# Danio rerio Large ribosomal subunit protein mL48 (mrpl48)

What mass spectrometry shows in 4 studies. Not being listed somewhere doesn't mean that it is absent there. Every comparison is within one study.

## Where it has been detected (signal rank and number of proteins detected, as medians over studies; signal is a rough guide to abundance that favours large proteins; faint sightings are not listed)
* ventricle; #2400 of 5000 (1 study)
* atrium; #2800 of 5300 (1 study)
* liver; #3100 of 5200 (1 study)
* PAC2 cells; #3500 of 6400 (1 study)
* larval trunk; #3400 of 5700 (1 study)